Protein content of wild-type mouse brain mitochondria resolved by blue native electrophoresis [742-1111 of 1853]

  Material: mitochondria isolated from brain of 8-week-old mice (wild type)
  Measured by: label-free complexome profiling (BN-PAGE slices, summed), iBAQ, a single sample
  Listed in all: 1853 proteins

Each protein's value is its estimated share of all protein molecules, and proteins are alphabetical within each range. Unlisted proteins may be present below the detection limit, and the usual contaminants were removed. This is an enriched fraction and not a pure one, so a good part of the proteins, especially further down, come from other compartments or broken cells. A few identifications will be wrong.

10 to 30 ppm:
Abcb10 (ATP-binding cassette sub-family B member 10, mitochondrial) [Q9JI39]; Acad8 (Isobutyryl-CoA dehydrogenase, mitochondrial) [Q9D7B6]; Acly (ATP-citrate synthase) [Q91V92]; Acox1 (Peroxisomal acyl-coenzyme A oxidase 1) [Q9R0H0]; Acsf3 (Malonate--CoA ligase ACSF3, mitochondrial) [Q3URE1]; Actn4 (Alpha-actinin-4) [P57780]; Add1 (Alpha-adducin) [Q9QYC0]; Agpat3 (1-acyl-sn-glycerol-3-phosphate acyltransferase gamma) [Q9D517]; Ahsa1 (Activator of 90 kDa heat shock protein ATPase homolog 1) [Q8BK64]; Ak1 (Adenylate kinase isoenzyme 1) [Q9R0Y5]; Ak2 (Adenylate kinase 2, mitochondrial) [Q9WTP6]; Akr1a1 (Aldo-keto reductase family 1 member A1) [Q9JII6]; Aldh1l1 (Cytosolic 10-formyltetrahydrofolate dehydrogenase) [Q8R0Y6]; Aldh9a1 (4-trimethylaminobutyraldehyde dehydrogenase) [Q9JLJ2]; Amph (Amphiphysin) [Q7TQF7]; Anp32a (Acidic leucine-rich nuclear phosphoprotein 32 family member A) [O35381]; Anxa6 (Annexin A6) [P14824]; Anxa7 (Annexin A7) [Q07076]; Apmap (Adipocyte plasma membrane-associated protein) [Q9D7N9]; Arf5 (ADP-ribosylation factor 5) [P84084]; Arhgap1 (Rho GTPase-activating protein 1) [Q5FWK3]; Arpc5 (Actin-related protein 2/3 complex subunit 5) [Q9CPW4]; Atp5if1 (ATPase inhibitor, mitochondrial) [O35143]; Atp6ap1 (V-type proton ATPase subunit S1) [Q9R1Q9].
Atp6v1f (V-type proton ATPase subunit F) [Q9D1K2]; Atpaf1 (ATP synthase mitochondrial F1 complex assembly factor 1) [Q811I0]; Atpaf2 (ATP synthase mitochondrial F1 complex assembly factor 2) [Q91YY4]; Bckdha (2-oxoisovalerate dehydrogenase subunit alpha, mitochondrial) [P50136]; Bckdhb (2-oxoisovalerate dehydrogenase subunit beta, mitochondrial) [Q6P3A8]; Bcl2l1 (Bcl-2-like protein 1) [Q64373]; Cacna2d1 (Voltage-dependent calcium channel subunit alpha-2/delta-1) [O08532]; Cacng2 (Voltage-dependent calcium channel gamma-2 subunit) [O88602]; Cadm1 (Cell adhesion molecule 1) [Q8R5M8]; Cap2 (Adenylyl cyclase-associated protein 2) [Q9CYT6]; Ccdc127 (Coiled-coil domain-containing protein 127) [Q3TC33]; Cct2 (T-complex protein 1 subunit beta) [P80314]; Cct4 (T-complex protein 1 subunit delta) [P80315]; Cct5 (T-complex protein 1 subunit epsilon) [P80316]; Cd200 (OX-2 membrane glycoprotein) [O54901]; Cfl2 (Cofilin-2) [P45591]; Clta (Clathrin light chain A) [O08585]; Coq5 (2-methoxy-6-polyprenyl-1,4-benzoquinol methylase, mitochondrial) [Q9CXI0]; Coro1a (Coronin-1A) [O89053]; Cox15 (Heme A synthase COX15) [Q8BJ03]; Cox20 (Cytochrome c oxidase assembly protein COX20, mitochondrial) [Q9D7J4]; Cox7a2l (Cytochrome c oxidase subunit 7A2-like, mitochondrial) [Q61387]; Cpe (Carboxypeptidase E) [Q00493]; Cplx2 (Complexin-2) [P84086].
Cpox (Oxygen-dependent coproporphyrinogen-III oxidase, mitochondrial) [P36552]; Crip2 (Cysteine-rich protein 2) [Q9DCT8]; Cryzl2 (Quinone oxidoreductase-like protein 2) [Q3UNZ8]; Ctbp1 (C-terminal-binding protein 1) [O88712]; Cyb5a (Cytochrome b5) [P56395]; Dbnl (Drebrin-like protein) [Q62418]; Dclk1 (Serine/threonine-protein kinase DCLK1) [Q9JLM8]; Dctn2 (Dynactin subunit 2) [Q99KJ8]; Dctn3 (Dynactin subunit 3) [Q9Z0Y1]; Dhrs7b (Dehydrogenase/reductase SDR family member 7B) [Q99J47]; Dnaja3 (DnaJ homolog subfamily A member 3, mitochondrial) [Q99M87]; Dnpep (Aspartyl aminopeptidase) [Q9Z2W0]; Dolpp1 (Dolichyldiphosphatase 1) [Q9JMF7]; Dpm1 (Dolichol-phosphate mannosyltransferase subunit 1) [O70152]; Dpp10 (Inactive dipeptidyl peptidase 10) [Q6NXK7]; Dtymk (Thymidylate kinase) [P97930]; Dync1i1 (Cytoplasmic dynein 1 intermediate chain 1) [O88485]; Dynlt3 (Dynein light chain Tctex-type 3) [P56387]; Ecsit (Evolutionarily conserved signaling intermediate in Toll pathway, mitochondrial) [Q9QZH6]; Eef1g (Elongation factor 1-gamma) [Q9D8N0]; Eif4a2/Eif4a1 (Eukaryotic initiation factor 4A-II) [P10630]; Eif4h (Eukaryotic translation initiation factor 4H) [Q9WUK2]; Elmod1 (ELMO domain-containing protein 1) [Q3V1U8]; Epb41l2 (Band 4.1-like protein 2) [O70318].
Ergic1 (Endoplasmic reticulum-Golgi intermediate compartment protein 1) [Q9DC16]; Erlin2 (Erlin-2) [Q8BFZ9]; Erp29 (Endoplasmic reticulum resident protein 29) [P57759]; Erp44 (Endoplasmic reticulum resident protein 44) [Q9D1Q6]; Fabp3 (Fatty acid-binding protein, heart) [P11404]; Fam136a (Protein FAM136A) [Q9CR98]; Fasn (Fatty acid synthase) [P19096]; Fdx2 (Ferredoxin-2, mitochondrial) [Q9CPW2]; Fdxr (NADPH:adrenodoxin oxidoreductase, mitochondrial) [Q61578]; Fhit (Bis(5'-adenosyl)-triphosphatase) [O89106]; Fkbp8 (Peptidyl-prolyl cis-trans isomerase FKBP8) [O35465]; Fth1 (Ferritin heavy chain) [P09528]; Fxn (Frataxin, mitochondrial) [O35943]; Gabra1 (Gamma-aminobutyric acid receptor subunit alpha-1) [P62812]; Gabrb2 (Gamma-aminobutyric acid receptor subunit beta-2) [P63137]; Gad1 (Glutamate decarboxylase 1) [P48318]; Gad2 (Glutamate decarboxylase 2) [P48320]; Gatm (Glycine amidinotransferase, mitochondrial) [Q9D964]; Ghitm (Growth hormone-inducible transmembrane protein) [Q91VC9]; Gldc (Glycine dehydrogenase (decarboxylating), mitochondrial) [Q91W43]; Gm56451 (Predicted gene, 56451) [A0A338P6I9]; Gmfb (Glia maturation factor beta) [Q9CQI3]; Gnb5 (Guanine nucleotide-binding protein subunit beta-5) [P62881]; Gng13 (Guanine nucleotide-binding protein G(I)/G(S)/G(O) subunit gamma-13) [Q9JMF3].
Gria3 (Glutamate receptor 3) [Q9Z2W9]; Grm3 (Metabotropic glutamate receptor 3) [Q9QYS2]; Hacd3 (Very-long-chain (3R)-3-hydroxyacyl-CoA dehydratase 3) [Q8K2C9]; Hagh (Hydroxyacylglutathione hydrolase, mitochondrial) [Q99KB8]; Hepacam (Hepatic and glial cell adhesion molecule) [Q640R3]; Hmgb1 (High mobility group protein B1) [P63158]; Hsdl2 (Hydroxysteroid dehydrogenase-like protein 2) [Q2TPA8]; Hspa2 (Heat shock-related 70 kDa protein 2) [P17156]; Hspa4l (Heat shock 70 kDa protein 4L) [P48722]; Idh1 (Isocitrate dehydrogenase [NADP] cytoplasmic) [O88844]; Kcnc3 (Voltage-gated potassium channel KCNC3) [Q63959]; Kcnj3 (G protein-activated inward rectifier potassium channel 1) [P63250]; Kcnj6 (G protein-activated inward rectifier potassium channel 2) [P48542]; Kctd12 (BTB/POZ domain-containing protein KCTD12) [Q6WVG3]; Kgd4 (Alpha-ketoglutarate dehydrogenase component 4) [Q9CQX8]; Lasp1 (LIM and SH3 domain protein 1) [Q61792]; Lxn (Latexin) [P70202]; Maip1 (m-AAA protease-interacting protein 1, mitochondrial) [Q8BHE8]; Mapk1 (Mitogen-activated protein kinase 1) [P63085]; Mccc1 (Methylcrotonoyl-CoA carboxylase subunit alpha, mitochondrial) [Q99MR8]; Me1 (NADP-dependent malic enzyme) [P06801]; Mlec (Malectin) [Q6ZQI3]; Mlycd (Malonyl-CoA decarboxylase, mitochondrial) [Q99J39]; Mmab (Corrinoid adenosyltransferase MMAB) [Q9D273].
Mog (Myelin-oligodendrocyte glycoprotein) [Q61885]; Mpdu1 (Mannose-P-dolichol utilization defect 1 protein) [Q9R0Q9]; Mpp2 (MAGUK p55 subfamily member 2) [Q9WV34]; Mras (Ras-related protein M-Ras) [O08989]; Mrpl10 (Large ribosomal subunit protein uL10m) [Q3TBW2]; Mrpl16 (Large ribosomal subunit protein uL16m) [Q99N93]; Mrpl19 (Large ribosomal subunit protein bL19m) [Q9D338]; Mrpl38 (Large ribosomal subunit protein mL38) [Q8K2M0]; Mrps26 (Small ribosomal subunit protein mS26) [Q80ZS3]; Mrps27 (Small ribosomal subunit protein mS27) [Q8BK72]; Mrps34 (Small ribosomal subunit protein mS34) [Q9JIK9]; Mterf2 (Transcription termination factor 2, mitochondrial) [Q8BKY8]; Mtfr1l (Mitochondrial fission regulator 1-like) [Q9CWE0]; Mtpn (Myotrophin) [P62774]; Mtres1 (Mitochondrial transcription rescue factor 1) [Q9CQF4]; Mydgf (Myeloid-derived growth factor) [Q9CPT4]; Myh10 (Myosin-10) [Q61879]; Ncbp2as2 (Ncbp2 antisense 2 (head to head)) [A0A0J9YTR2]; Ncs1 (Neuronal calcium sensor 1) [Q8BNY6]; Ndrg4 (Protein NDRG4) [Q8BTG7]; Ndufv3 (NADH dehydrogenase [ubiquinone] flavoprotein 3, mitochondrial) [Q8BK30]; Necap1 (Adaptin ear-binding coat-associated protein 1) [Q9CR95]; Nfasc (Neurofascin) [Q810U3]; Nipsnap3b (Protein NipSnap homolog 3B) [Q9CQE1].
Nudt2 (Bis(5'-nucleosyl)-tetraphosphatase [asymmetrical]) [P56380]; Nudt3 (Diphosphoinositol polyphosphate phosphohydrolase 1) [Q9JI46]; Ola1 (Obg-like ATPase 1) [Q9CZ30]; Oxa1l (Mitochondrial inner membrane protein OXA1L) [Q8BGA9]; Pacsin1 (Protein kinase C and casein kinase substrate in neurons protein 1) [Q61644]; Paics (Bifunctional phosphoribosylaminoimidazole carboxylase/phosphoribosylaminoimidazole succinocarboxamide synthetase) [Q9DCL9]; Palm (Paralemmin-1) [Q9Z0P4]; Pam16 (Mitochondrial import inner membrane translocase subunit TIM16) [Q9CQV1]; Park7 (Parkinson disease protein 7 homolog) [Q99LX0]; Pcmt1 (Protein-L-isoaspartate(D-aspartate) O-methyltransferase) [P23506]; Pcyox1 (Prenylcysteine oxidase 1) [Q9CQF9]; Pde2a (cGMP-dependent 3',5'-cyclic phosphodiesterase) [Q922S4]; Pdp1 ([Pyruvate dehydrogenase [acetyl-transferring]]-phosphatase 1, mitochondrial) [Q3UV70]; Pfkl (ATP-dependent 6-phosphofructokinase, liver type) [P12382]; Pgam5 (Serine/threonine-protein phosphatase PGAM5, mitochondrial) [Q8BX10]; Phyhipl (Phytanoyl-CoA hydroxylase-interacting protein-like) [Q8BGT8]; Pisd (Phosphatidylserine decarboxylase proenzyme, mitochondrial) [Q8BSF4]; Pnpla8 (Calcium-independent phospholipase A2-gamma) [Q8K1N1]; Ppid (Peptidyl-prolyl cis-trans isomerase D) [Q9CR16]; Ppp1cc (Serine/threonine-protein phosphatase PP1-gamma catalytic subunit) [P63087]; Ppp2ca (Serine/threonine-protein phosphatase 2A catalytic subunit alpha isoform) [P63330]; Ppp3r1 (Calcineurin subunit B type 1) [Q63810]; Ppt1 (Palmitoyl-protein thioesterase 1) [O88531]; Prelid3a (PRELI domain containing protein 3A) [Q8VE85].
Prkar2a (cAMP-dependent protein kinase type II-alpha regulatory subunit) [P12367]; Prkar2b (cAMP-dependent protein kinase type II-beta regulatory subunit) [P31324]; Prxl2b (Prostamide/prostaglandin F synthase) [Q9DB60]; Psma2 (Proteasome subunit alpha type-2) [P49722]; Psma3 (Proteasome subunit alpha type-3) [O70435]; Psma5 (Proteasome subunit alpha type-5) [Q9Z2U1]; Psma6 (Proteasome subunit alpha type-6) [Q9QUM9]; Psma7/Psma8 (Proteasome subunit alpha type-7) [Q9Z2U0]; Psmb1 (Proteasome subunit beta type-1) [O09061]; Psmb5 (Proteasome subunit beta type-5) [O55234]; Ptges3 (Prostaglandin E synthase 3) [Q9R0Q7]; Ptpmt1 (Phosphatidylglycerophosphatase and protein-tyrosine phosphatase 1) [Q66GT5]; Pycr2 (Pyrroline-5-carboxylate reductase 2) [Q922Q4]; Qrsl1 (Glutamyl-tRNA(Gln) amidotransferase subunit A, mitochondrial) [Q9CZN8]; Rab21 (Ras-related protein Rab-21) [P35282]; Rab35 (Ras-related protein Rab-35) [Q6PHN9]; Rab5b (Ras-related protein Rab-5B) [P61021]; Rdh14 (Retinol dehydrogenase 14) [Q9ERI6]; Rgs7 (Regulator of G-protein signaling 7) [O54829]; Rhot2 (Mitochondrial Rho GTPase 2) [Q8JZN7]; Rmnd1 (Required for meiotic nuclear division protein 1 homolog) [Q8CI78]; Rph3a (Rabphilin-3A) [P47708]; Rpn1 (Dolichyl-diphosphooligosaccharide--protein glycosyltransferase subunit 1) [Q91YQ5]; Rpp14 (Hydroxyacyl-thioester dehydratase type 2) [J3QMX0].
Rps24 (Small ribosomal subunit protein eS24) [P62849]; Rps8 (Small ribosomal subunit protein eS8) [P62242]; Rtn4 (Reticulon-4) [Q99P72]; Rtn4ip1 (NAD(P)H oxidoreductase RTN4IP1, mitochondrial) [Q924D0]; S100a1 (Protein S100-A1) [P56565]; S100b (Protein S100-B) [P50114]; S1pr1 (Sphingosine 1-phosphate receptor 1) [O08530]; Sars2 (Serine--tRNA ligase, mitochondrial) [Q9JJL8]; Scamp1 (Secretory carrier-associated membrane protein 1) [Q8K021]; Scp2 (Sterol carrier protein 2) [P32020]; Scrn1 (Secernin-1) [Q9CZC8]; Septin11 (Septin-11) [Q8C1B7]; Septin3 (Neuronal-specific septin-3) [Q9Z1S5]; Septin6 (Septin-6) [Q9R1T4]; Set (Protein SET) [Q9EQU5]; Sh3glb2 (Endophilin-B2) [Q8R3V5]; Sirt3 (NAD-dependent protein deacetylase sirtuin-3) [Q8R104]; Sirt5 (NAD-dependent protein deacylase sirtuin-5, mitochondrial) [Q8K2C6]; Slc13a5 (Na(+)/citrate cotransporter) [Q67BT3]; Slc16a1 (Monocarboxylate transporter 1) [P53986]; Slc17a6 (Vesicular glutamate transporter 2) [Q8BLE7]; Slc24a2 (Sodium/potassium/calcium exchanger 2) [Q8BUN9]; Slc25a14/Slc25a30 (Brain mitochondrial carrier protein 1) [Q9Z2B2]; Slc25a29 (Mitochondrial basic amino acids transporter) [Q8BL03].
Slc25a32 (Solute carrier family 25 member 32) [Q8BMG8]; Slc25a53 (Solute carrier family 25, member 53) [E9PZF7]; Slc7a11 (Cystine/glutamate transporter) [Q9WTR6]; Slc7a5 (Large neutral amino acids transporter small subunit 1) [Q9Z127]; Sod1 (Superoxide dismutase [Cu-Zn]) [P08228]; Spg7 (Mitochondrial inner membrane m-AAA protease component paraplegin) [Q3ULF4]; Spr (Sepiapterin reductase) [Q64105]; Suclg2 (Succinate--CoA ligase [GDP-forming] subunit beta, mitochondrial) [Q9Z2I8]; Suox (Sulfite oxidase, mitochondrial) [Q8R086]; Supv3l1 (ATP-dependent RNA helicase SUPV3L1, mitochondrial) [Q80YD1]; Surf1 (Surfeit locus protein 1) [P09925]; Sv2b (Synaptic vesicle glycoprotein 2B) [Q8BG39]; Syt2 (Synaptotagmin-2) [P46097]; Tamm41 (Phosphatidate cytidylyltransferase, mitochondrial) [Q3TUH1]; Tbrg4 (FAST kinase domain-containing protein 4) [Q91YM4]; Tecr (Very-long-chain enoyl-CoA reductase) [Q9CY27]; Tfam (Transcription factor A, mitochondrial) [P40630]; Them6 (Protein THEM6) [Q80ZW2]; Timm17b (Mitochondrial import inner membrane translocase subunit Tim17-B) [Q9Z0V7]; Timm23 (Mitochondrial import inner membrane translocase subunit Tim23) [Q9WTQ8]; Tk2 (Thymidine kinase 2, mitochondrial) [Q9R088]; Tm9sf2 (Transmembrane 9 superfamily member 2) [P58021]; Tm9sf4 (Transmembrane 9 superfamily member 4) [Q8BH24]; Tmed7 (Transmembrane emp24 domain-containing protein 7) [E9Q7G1].
Tmem126b (Complex I assembly factor TMEM126B, mitochondrial) [Q9D1R1]; Tmem30a (Cell cycle control protein 50A) [Q8VEK0]; Tmem70 (Transmembrane protein 70, mitochondrial) [Q921N7]; Tmx2 (Thioredoxin-related transmembrane protein 2) [Q9D710]; Tomm5 (Mitochondrial import receptor subunit TOM5 homolog) [B1AXP6]; Tomm6 (Mitochondrial import receptor subunit TOM6 homolog) [Q9CQN3]; Tpd52 (Tumor protein D52) [Q62393]; Tpt1 (Translationally-controlled tumor protein) [P63028]; Tstd3 (Thiosulfate sulfurtransferase/rhodanese-like domain-containing protein 3) [Q9D0B5]; Txndc5 (Thioredoxin domain-containing protein 5) [Q91W90]; Ube2n (Ubiquitin-conjugating enzyme E2 N) [P61089]; Vcp (Transitional endoplasmic reticulum ATPase) [Q01853]; Vwa8 (von Willebrand factor A domain-containing protein 8) [Q8CC88]; Zmpste24 (CAAX prenyl protease 1 homolog) [Q80W54].

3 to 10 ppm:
Abhd16a (Phosphatidylserine lipase ABHD16A) [Q9Z1Q2]; Acaa1a/Acaa1b (3-ketoacyl-CoA thiolase A, peroxisomal) [Q921H8]; Acss1 (Acetyl-coenzyme A synthetase 2-like, mitochondrial) [Q99NB1]; Adcy9 (Adenylate cyclase type 9) [P51830]; Adss1 (Adenylosuccinate synthetase isozyme 1) [P28650]; Agpat5 (1-acyl-sn-glycerol-3-phosphate acyltransferase epsilon) [Q9D1E8]; Akr7a2 (Aflatoxin B1 aldehyde reductase member 2) [Q8CG76]; Anp32e (Acidic leucine-rich nuclear phosphoprotein 32 family member E) [P97822]; Apoe (Apolipoprotein E) [P08226]; Aqp4 (Aquaporin-4) [P55088].
Arf6 (ADP-ribosylation factor 6) [P62331]; Atp6ap2 (Renin receptor) [Q9CYN9]; Ca8 (Carbonic anhydrase-related protein) [P28651]; Cars2 (Probable cysteine--tRNA ligase, mitochondrial) [Q8BYM8]; Cbr4 (3-oxoacyl-[acyl-carrier-protein] reductase) [Q91VT4]; Cct3 (T-complex protein 1 subunit gamma) [P80318]; Cct6a (T-complex protein 1 subunit zeta) [P80317]; Cdh13 (Cadherin-13) [Q9WTR5]; Chp1 (Calcineurin B homologous protein 1) [P61022]; Cldn10 (Claudin-10) [Q9Z0S6].
Clpb (Mitochondrial disaggregase) [Q60649]; Cnpy2 (Protein canopy homolog 2) [Q9QXT0]; Cntnap1 (Contactin-associated protein 1) [O54991]; Cops2 (COP9 signalosome complex subunit 2) [P61202]; Coq3 (Ubiquinone biosynthesis O-methyltransferase, mitochondrial) [Q8BMS4]; Cpne6 (Copine-6) [Q9Z140]; Crat (Carnitine O-acetyltransferase) [P47934]; Dctn1 (Dynactin subunit 1) [O08788]; Dhrs4 (Dehydrogenase/reductase SDR family member 4) [Q99LB2]; Echdc1 (Ethylmalonyl-CoA decarboxylase) [Q9D9V3].
Elob (Elongin-B) [P62869]; Enoph1 (Enolase-phosphatase E1) [Q8BGB7]; Exd2 (Exonuclease 3'-5' domain-containing protein 2) [Q8VEG4]; Fabp7 (Fatty acid-binding protein, brain) [P51880]; Faf2 (FAS-associated factor 2) [Q3TDN2]; Fmc1 (Protein FMC1 homolog) [Q9CR13]; Gabarapl2 (Gamma-aminobutyric acid receptor-associated protein-like 2) [P60521]; Gatb (Glutamyl-tRNA(Gln) amidotransferase subunit B, mitochondrial) [Q99JT1]; Get3 (ATPase GET3) [O54984]; Gltp (Glycolipid transfer protein) [Q9JL62].
Gna13 (Guanine nucleotide-binding protein subunit alpha-13) [P27601]; Gng3 (Guanine nucleotide-binding protein G(I)/G(S)/G(O) subunit gamma-3) [P63216]; Gpd1 (Glycerol-3-phosphate dehydrogenase [NAD(+)], cytoplasmic) [P13707]; Gria1 (Glutamate receptor 1) [P23818]; Gsr (Glutathione reductase, mitochondrial) [P47791]; Gss (Glutathione synthetase) [P51855]; Gsto1 (Glutathione S-transferase omega-1) [O09131]; Hars2 (Histidine--tRNA ligase, mitochondrial) [Q99KK9]; Hddc2 (5'-deoxynucleotidase HDDC2) [Q3SXD3]; Hpcal1 (Hippocalcin-like protein 1) [P62748].
Hprt1 (Hypoxanthine-guanine phosphoribosyltransferase) [P00493]; Hsd17b11/Hsd17b13 (Estradiol 17-beta-dehydrogenase 11) [Q9EQ06]; Hsd17b8 ((3R)-3-hydroxyacyl-CoA dehydrogenase) [P50171]; Hsph1 (Heat shock protein 105 kDa) [Q61699]; Htt (Huntingtin) [P42859]; Kiaa0513 (Uncharacterized protein KIAA0513) [Q8R0A7]; Lars2 (Probable leucine--tRNA ligase, mitochondrial) [Q8VDC0]; Lgalsl (Galectin-related protein) [Q8VED9]; Lman2 (Vesicular integral-membrane protein VIP36) [Q9DBH5]; Lrrc57 (Leucine-rich repeat-containing protein 57) [Q9D1G5].
Lyrm7 (Complex III assembly factor LYRM7) [Q9DA03]; Mars2 (Methionine--tRNA ligase, mitochondrial) [Q499X9]; Mat2a (S-adenosylmethionine synthase isoform type-2) [Q3THS6]; Mrpl4 (Large ribosomal subunit protein uL4m) [Q9DCU6]; Mrpl46 (Large ribosomal subunit protein mL46) [Q9EQI8]; Mrpl53 (Large ribosomal subunit protein mL53) [Q9D1H8]; Mrps23 (Small ribosomal subunit protein mS23) [Q8VE22]; Ncald (Neurocalcin-delta) [Q91X97]; Nlrx1 (NLR family member X1) [Q3TL44]; Nt5c (5'(3')-deoxyribonucleotidase, cytosolic type) [Q9JM14].
Pals2 (Protein PALS2) [Q9JLB0]; Pcbp2 (Poly(rC)-binding protein 2) [Q61990]; Pdcd6ip (Programmed cell death 6-interacting protein) [Q9WU78]; Pde1b (Dual specificity calcium/calmodulin-dependent 3',5'-cyclic nucleotide phosphodiesterase 1B) [Q01065]; Pepd (Xaa-Pro dipeptidase) [Q11136]; Phyhip (Phytanoyl-CoA hydroxylase-interacting protein) [Q8K0S0]; Pigk (GPI-anchor transamidase) [Q9CXY9]; Pip4k2a/Pip4k2b (Phosphatidylinositol 5-phosphate 4-kinase type-2 alpha) [O70172]; Por (NADPH--cytochrome P450 reductase) [P37040]; Ppib (Peptidyl-prolyl cis-trans isomerase B) [P24369].
Ppox (Protoporphyrinogen oxidase) [P51175]; Ppp1r7 (Protein phosphatase 1 regulatory subunit 7) [Q3UM45]; Psma4 (Proteasome subunit alpha type-4) [Q9R1P0]; Psmb6 (Proteasome subunit beta type-6) [Q60692]; Psmd3 (26S proteasome non-ATPase regulatory subunit 3) [P14685]; Ptpa (Serine/threonine-protein phosphatase 2A activator) [P58389]; Rdh13 (Retinol dehydrogenase 13) [Q8CEE7]; Rpl14 (Large ribosomal subunit protein eL14) [Q9CR57]; Rps16 (Small ribosomal subunit protein uS9) [P14131]; Rps25 (Small ribosomal subunit protein eS25) [P62852].
Rps4x (Small ribosomal subunit protein eS4) [P62702]; Rpsa (Small ribosomal subunit protein uS2) [P14206]; Sacm1l (Phosphatidylinositol-3-phosphatase SAC1) [Q9EP69]; Sardh (Sarcosine dehydrogenase, mitochondrial) [Q99LB7]; Selenof (Selenoprotein F) [Q9ERR7]; Septin2 (Septin-2) [P42208]; Slc13a3 (Na(+)/dicarboxylate cotransporter 3) [Q91Y63]; Slc25a15 (Mitochondrial ornithine transporter 1) [Q9WVD5]; Slc25a24 (Mitochondrial adenyl nucleotide antiporter SLC25A24) [Q8BMD8]; Slc29a1 (Equilibrative nucleoside transporter 1) [Q9JIM1].
Slc44a1 (Choline transporter-like protein 1) [Q6X893]; Smim8 (Small integral membrane protein 8) [Q9CQQ0]; Srr (Serine racemase) [Q9QZX7]; Stt3b (Dolichyl-diphosphooligosaccharide--protein glycosyltransferase subunit STT3B) [Q3TDQ1]; Stum (Protein stum homolog) [Q0VBF8]; Taco1 (Translational activator of cytochrome c oxidase 1) [Q8K0Z7]; Tkt (Transketolase) [P40142]; Tmed9 (Transmembrane emp24 domain-containing protein 9) [Q99KF1]; Tmem186 (Transmembrane protein 186) [Q9CR76]; Tmem33 (Transmembrane protein 33) [Q9CR67].
Tom1l2 (TOM1-like protein 2) [Q5SRX1]; Tusc3 (Dolichyl-diphosphooligosaccharide--protein glycosyltransferase subunit TUSC3) [Q8BTV1]; Uggt1 (UDP-glucose:glycoprotein glucosyltransferase 1) [Q6P5E4]; Vars2 (Valine--tRNA ligase, mitochondrial) [Q3U2A8]; Vps26b (Vacuolar protein sorting-associated protein 26B) [Q8C0E2]; Vps29 (Vacuolar protein sorting-associated protein 29) [Q9QZ88].